## Rhizobium favelukesii rpsD, 30S ribosomal protein S4

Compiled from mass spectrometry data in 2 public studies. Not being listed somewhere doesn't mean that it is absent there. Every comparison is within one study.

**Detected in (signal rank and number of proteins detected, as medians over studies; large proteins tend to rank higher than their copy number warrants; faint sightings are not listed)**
  cultured cells  #96 of 3300 (1 study)

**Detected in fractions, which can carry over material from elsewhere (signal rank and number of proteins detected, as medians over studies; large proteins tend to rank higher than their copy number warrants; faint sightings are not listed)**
  cultured cells, membranes  #22 of 2800 (1 study)
  cultured cells, cytosol  #68 of 1800 (1 study)